== Pseudomonas aeruginosa cobC, Threonine-phosphate decarboxylase ==

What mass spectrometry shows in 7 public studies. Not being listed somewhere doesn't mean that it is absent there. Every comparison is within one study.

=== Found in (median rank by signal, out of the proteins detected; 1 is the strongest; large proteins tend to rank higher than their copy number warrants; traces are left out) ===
  cultured cells (Pseudomonas aeruginosa with Pseudomonas phage WCHPA-P1); rank 1100 of 3400 (1 study)
  pellicle biofilm; rank 800 of 1800 (1 study)
  cultured cells (Pseudomonas aeruginosa with Pseudomonas phage phiKZ); rank 1900 of 3300 (1 study)
  cultured cells; rank 2300 of 3800 (4 studies, 1800 to 2700)

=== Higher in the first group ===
  Pseudomonas aeruginosa UCBPP-PA14 cells in MOPS minimal medium; transition to carbon starvation (immediately after switch) vs 48 h nitrogen starvation: 2x (n=4)
  Pseudomonas aeruginosa UCBPP-PA14 cells in MOPS minimal medium; nutrient-replete growth vs 48 h nitrogen starvation: 9x (n=4)